Title: Fam162a – Protein FAM162A in Mus musculus (entries 1 to 215 of 431)

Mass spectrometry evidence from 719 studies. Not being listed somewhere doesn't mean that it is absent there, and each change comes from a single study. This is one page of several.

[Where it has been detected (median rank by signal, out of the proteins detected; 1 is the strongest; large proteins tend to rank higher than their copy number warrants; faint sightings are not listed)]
intestinal epithelial cells — no. 270 of 7300 (1 study)
sperm — no. 280 of 4200 (3 studies, 240 to 1600)
γδT17 cells — no. 360 of 6100 (1 study)
hematopoietic progenitor cells — no. 380 of 6600 (1 study)
right ventricle — no. 340 of 4800 (4 studies, 230 to 460)
right atrium — no. 370 of 5500 (2 studies, 220 to 510)
intestinal crypts — no. 320 of 4100 (1 study)
left atrium — no. 370 of 5300 (2 studies, 210 to 520)
C2C12 myotubes — no. 320 of 3800 (3 studies, 190 to 1300)
heart infarct border zone — no. 280 of 2900 (1 study)
lung fibroblasts — no. 440 of 7100 (1 study)
EpH4 cells — no. 230 of 1800 (1 study)
cecum — no. 390 of 4200 (1 study)
left ventricle — no. 420 of 4700 (6 studies, 230 to 1100)
back skin — no. 380 of 3600 (1 study)
soleus muscle — no. 430 of 4500 (6 studies, 300 to 780)
MEF cells — no. 480 of 5100 (1 study)
late 2-cell embryo — no. 490 of 5200 (2 studies, 470 to 500)
heart — no. 400 of 3400 (36 studies, middle half 310 to 500)
heart left ventricle — no. 420 of 3500 (6 studies, 300 to 2100)
adipose tissue — no. 570 of 6500 (1 study)
late 1-cell embryo — no. 530 of 5200 (2 studies, 500 to 550)
pulmonary artery smooth muscle cells — no. 340 of 2200 (1 study)
primary hepatocytes — no. 520 of 4900 (2 studies, 340 to 700)
colon epithelial cells — no. 570 of 5800 (4 studies, 290 to 2600)
Y1 cells — no. 440 of 3400 (1 study)
activated splenocytes — no. 540 of 5000 (1 study)
cardiac outflow tract — no. 610 of 6200 (1 study)
pericytes — no. 550 of 5000 (1 study)
proximal colon — no. 610 of 5900 (1 study)
MII oocytes — no. 570 of 5200 (3 studies, 530 to 840)
pancreatic cancer cells — no. 690 of 7100 (1 study)
intestine — no. 750 of 7600 (3 studies, 660 to 1400)
liver-recruited macrophages — no. 600 of 4600 (1 study)
astrocytes — no. 710 of 6200 (1 study)
tibialis anterior muscle — no. 400 of 2000 (3 studies, 290 to 750)
hepatoma cells — no. 860 of 8600 (1 study)
intestinal organoids — no. 640 of 4600 (3 studies, 600 to 1500)
fetal liver HSPCs — no. 600 of 3800 (1 study)
TtT/GF cells — no. 450 of 2000 (1 study)
brown adipose tissue — no. 680 of 4300 (11 studies, middle half 470 to 740)
superior mesenteric artery — no. 510 of 2400 (1 study)
hepatocytes — no. 760 of 5300 (4 studies, 450 to 2000)
bone marrow inflammatory monocytes — no. 900 of 6700 (1 study)
diaphragm — no. 860 of 6100 (1 study)
lung adenocarcinoma cells — no. 840 of 5500 (1 study)
skin fibroblasts — no. 820 of 5400 (1 study)
pancreatic epithelial cells — no. 850 of 5400 (1 study)
metaphase II oocytes — no. 480 of 1600 (1 study)
mixed forebrain culture — no. 690 of 3300 (1 study)
skeletal muscle fibers — no. 460 of 1500 (3 studies, 300 to 620)
tenocytes — no. 950 of 6200 (1 study)
cortico-hippocampal neurons — no. 750 of 3800 (1 study)
4-cell embryo — no. 550 of 2000 (3 studies, 530 to 900)
Ba/F3 cells — no. 900 of 5300 (2 studies, 480 to 1300)
small cell lung cancer cells — no. 940 of 5700 (1 study)
immortalized bone marrow-derived macrophages — no. 830 of 4400 (5 studies, 160 to 2900)
hypothalamus — no. 980 of 6200 (6 studies, 440 to 1700)
gastric epithelial cells — no. 830 of 4400 (1 study)
8-cell embryo — no. 620 of 2400 (3 studies, 520 to 1500)
stomach — no. 1100 of 7700 (3 studies, 570 to 1500)
cardiomyocytes — no. 510 of 1600 (4 studies, 250 to 760)
posterior presomitic mesoderm — no. 1100 of 7400 (1 study)
gastrocnemius muscle — no. 770 of 3400 (5 studies, 300 to 1100)
cancer-associated fibroblasts — no. 990 of 5500 (1 study)
Purkinje cells — no. 680 of 2600 (1 study)
granulosa cells — no. 760 of 3200 (1 study)
lymph node T cells — no. 1100 of 7000 (1 study)
distal colon — no. 1100 of 6000 (1 study)
kidney glomerulus — no. 1300 of 8800 (1 study)
BMA3.1A7 cells — no. 1000 of 5500 (1 study)
retina — no. 870 of 3800 (14 studies, middle half 670 to 1300)
round spermatids — no. 1100 of 6100 (2 studies, 1000 to 1200)
aorta — no. 910 of 4000 (4 studies, 660 to 2300)
germinal vesicle oocytes — no. 890 of 3800 (2 studies, 530 to 1200)
colon absorptive progenitor cells — no. 590 of 1600 (1 study)
large intestine — no. 1200 of 7300 (1 study)
anterior presomitic mesoderm — no. 1300 of 7500 (1 study)
E0771 cells — no. 1100 of 6000 (1 study)
Neuro-2a cells — no. 1100 of 5200 (4 studies, 640 to 1500)
somites — no. 1300 of 7500 (1 study)
CD8+ T cells — no. 1200 of 6500 (14 studies, middle half 1000 to 1700)
ovary — no. 1300 of 6900 (2 studies, 1200 to 1300)
NCU10K cells — no. 910 of 3600 (1 study)
oocytes — no. 810 of 2800 (6 studies, 220 to 2100)
splenic red pulp macrophages — no. 1200 of 6400 (1 study)
striatum — no. 1100 of 4700 (7 studies, 680 to 3600)
primary myoblasts — no. 1100 of 5000 (2 studies, 770 to 1500)
embryonic cerebral cortex — no. 1300 of 6200 (2 studies, 760 to 1800)
colon enterocytes — no. 620 of 1500 (1 study)
morula — no. 800 of 2400 (4 studies, 670 to 970)
BV-2 cells — no. 1300 of 6000 (5 studies, 500 to 1700)
cytotoxic T cells — no. 1300 of 6600 (5 studies, 760 to 1600)
cerebellum — no. 950 of 3400 (9 studies, middle half 880 to 1300)
RAW264.7 cells (Mus musculus with Streptococcus suis) — no. 870 of 2800 (1 study)
3T3-L1 adipocytes — no. 900 of 3000 (1 study)
J774A.1 cells — no. 1300 of 5900 (1 study)
embryo — no. 1200 of 5400 (2 studies, 600 to 1900)
activated T cells — no. 800 of 2300 (1 study)
LM3 cells — no. 1300 of 5800 (1 study)
brain endothelial cells — no. 1100 of 4300 (5 studies, 640 to 1900)
reprogrammed hepatocytes — no. 1100 of 3800 (1 study)
skeletal muscle — no. 1000 of 3600 (13 studies, middle half 790 to 1200)
kidney — no. 1200 of 5100 (26 studies, middle half 890 to 1600)
forebrain — no. 1500 of 7600 (1 study)
quadriceps muscle — no. 970 of 3100 (3 studies, 790 to 1200)
glomerulus — no. 1100 of 4100 (4 studies, 700 to 1500)
tendon — no. 1000 of 3600 (1 study)
colon epithelium (Mus musculus with Citrobacter rodentium) — no. 1400 of 6300 (1 study)
liver — no. 1200 of 4900 (81 studies, middle half 980 to 1800)
aortic root — no. 880 of 2400 (1 study)
brainstem — no. 1200 of 5000 (2 studies, 1100 to 1400)
spermatocytes — no. 1500 of 7000 (1 study)
CLU177 cells — no. 1100 of 4100 (1 study)
trachea — no. 600 of 1100 (1 study)
neural stem cells — no. 1100 of 4000 (3 studies, 1000 to 1900)
epididymal white adipose tissue — no. 1300 of 5500 (4 studies, 560 to 1600)
small intestine epithelium — no. 1300 of 4900 (1 study)
spinal cord — no. 1000 of 3300 (3 studies, 710 to 1300)
pancreas — no. 1500 of 7000 (3 studies, 1400 to 1900)
colon crypt stem cells — no. 730 of 1600 (1 study)
forepaw — no. 1100 of 3500 (1 study)
blastocyst — no. 1200 of 4300 (4 studies, 780 to 1600)
RAW264.7 cells — no. 1300 of 5100 (4 studies, 400 to 2100)
testis — no. 1400 of 5500 (8 studies, middle half 1100 to 1500)
mesangial cells — no. 1100 of 3500 (1 study)
primary neurons — no. 1800 of 9200 (1 study)
bone marrow-derived macrophages — no. 1500 of 6200 (7 studies, 1200 to 3300)
skin — no. 980 of 2700 (3 studies, 650 to 1600)
mast cells — no. 1500 of 6600 (1 study)
MIN6 cells — no. 1400 of 5600 (2 studies, 910 to 1900)
cultured hippocampal neurons — no. 1300 of 4400 (1 study)
1-cell embryo — no. 860 of 2000 (2 studies, 430 to 1300)
cortex — no. 1400 of 5400 (2 studies, 790 to 2000)
lung — no. 1500 of 5700 (17 studies, middle half 1300 to 2400)
2-cell embryo — no. 830 of 1800 (2 studies, 520 to 1200)
cortical GFP-negative cells — no. 1200 of 3900 (2 studies, 960 to 1500)
cultured microglia — no. 1600 of 7000 (1 study)
colon — no. 1200 of 3400 (11 studies, middle half 790 to 1200)
oocytes and preimplantation embryos — no. 1000 of 2600 (1 study)
KP-1 cells — no. 1200 of 3600 (1 study)
rectus femoris muscle — no. 1000 of 2700 (1 study)
Hepa 1-6 cells — no. 1600 of 6100 (2 studies, 1100 to 2100)
spermatogonia — no. 1600 of 5900 (2 studies, 1200 to 1900)
gonadal white adipocytes — no. 1800 of 7600 (1 study)
medial prefrontal cortex — no. 1000 of 2400 (1 study)
thoracic aorta — no. 1800 of 7900 (1 study)
Th17 cells — no. 1400 of 4600 (2 studies, 560 to 2200)
subcutaneous adipose tissue — no. 2000 of 8700 (1 study)
bone marrow — no. 1600 of 5800 (2 studies, 1600 to 1700)
embryonic fibroblasts — no. 1600 of 5300 (24 studies, middle half 980 to 2000)
colon (Mus musculus with Citrobacter rodentium) — no. 1500 of 4700 (1 study)
ileum — no. 1300 of 3800 (2 studies, 880 to 1800)
osteoclasts — no. 1300 of 3400 (1 study)
lymph node fibroblastic reticular cells — no. 1100 of 2800 (1 study)
nucleus pulposus — no. 1400 of 4300 (1 study)
blood progenitor cells — no. 2000 of 8300 (1 study)
lung tumor — no. 1600 of 5000 (2 studies, 1500 to 1600)
bEnd.3 cells — no. 1600 of 5300 (2 studies, 1300 to 1900)
Pfa1 embryonic fibroblasts — no. 970 of 1900 (1 study)
Th2 cells — no. 1900 of 7200 (2 studies, 600 to 3100)
cortical cultures — no. 1400 of 4200 (1 study)
head — no. 1700 of 5800 (1 study)
kidney tubules — no. 1700 of 6100 (2 studies, 860 to 2600)
brain — no. 1600 of 5200 (40 studies, middle half 1200 to 2100)
dorsal root ganglion — no. 2000 of 7900 (3 studies, 1700 to 3800)
ventral mesencephalon — no. 860 of 1500 (1 study)
caudate putamen — no. 870 of 1500 (1 study)
CD4+ T cells — no. 1900 of 7100 (7 studies, 400 to 4900)
thymus — no. 2000 of 7800 (3 studies, 1400 to 2500)
macrophages — no. 1700 of 5500 (2 studies, 1400 to 2000)
cecal submucosal edema — no. 1000 of 2100 (1 study)
muscle-tendon junction — no. 1300 of 3400 (1 study)
AML12 cells — no. 1700 of 5600 (2 studies, 1200 to 2200)
hippocampus — no. 1500 of 4100 (40 studies, middle half 1200 to 1800)
neuroblastoma tumor — no. 2100 of 8200 (2 studies, 1600 to 2600)
full-grown oocytes — no. 1100 of 2200 (1 study)
spleen — no. 2000 of 7000 (10 studies, middle half 1700 to 2700)
T cells — no. 1900 of 6800 (2 studies, 500 to 3400)
pluripotent stem cells — no. 2000 of 7000 (1 study)
KPK cells — no. 1400 of 3700 (1 study)
small intestine — no. 1800 of 6000 (2 studies, 1200 to 2500)
T-cell blasts — no. 1500 of 4100 (1 study)
medial forebrain bundle — no. 920 of 1500 (1 study)
blood myeloid cells — no. 1900 of 6000 (1 study)
visceral adipose tissue — no. 1900 of 6400 (2 studies, 1800 to 2000)
muscle stem cells — no. 1800 of 5900 (2 studies, 600 to 3100)
corpus callosum — no. 1700 of 5100 (2 studies, 1600 to 1900)
cortical neurons — no. 1800 of 5800 (6 studies, 640 to 3300)
forearm bone — no. 2000 of 6400 (1 study)
cerebral microvessels — no. 1200 of 2300 (1 study)
colonic mucus — no. 960 of 1500 (1 study)
fibroblasts — no. 2000 of 6400 (2 studies, 1800 to 2100)
immortalized macrophages — no. 1500 of 3400 (2 studies, 900 to 2000)
jejunum — no. 2200 of 7600 (2 studies, 1900 to 2400)
cardiac endothelial cells — no. 1200 of 2100 (1 study)
Paneth cells (Mus musculus with Salmonella enterica) — no. 1700 of 4600 (1 study)
muscle — no. 1500 of 3500 (2 studies, 1000 to 1900)
hippocampal slice culture — no. 1100 of 1800 (1 study)
triceps brachii muscle — no. 1100 of 2000 (1 study)
Hoxb8-derived macrophages — no. 1800 of 5100 (2 studies, 960 to 2700)
spinal cord macrophages — no. 2300 of 8400 (1 study)
pancreatic cancer organoids — no. 1900 of 5100 (1 study)
cerebral cortex — no. 2000 of 5600 (12 studies, middle half 1100 to 2600)
prostate — no. 1500 of 3100 (2 studies, 1400 to 1500)
ventral tegmental area — no. 1500 of 3200 (1 study)
cortical cultures (Mus musculus with Human alphaherpesvirus 1) — no. 1700 of 4100 (1 study)
glomeruli — no. 2600 of 9700 (1 study)
gastruloids — no. 1900 of 5000 (1 study)
GT1-7 cells — no. 1600 of 3700 (1 study)
mIMCD3 cells — no. 2000 of 5400 (1 study)
renal proximal tubule cells — no. 1200 of 2000 (1 study)
circle of Willis — no. 1700 of 4000 (1 study)
peritoneal macrophages — no. 2200 of 6800 (1 study)
nucleus accumbens — no. 1600 of 3400 (2 studies, 850 to 2300)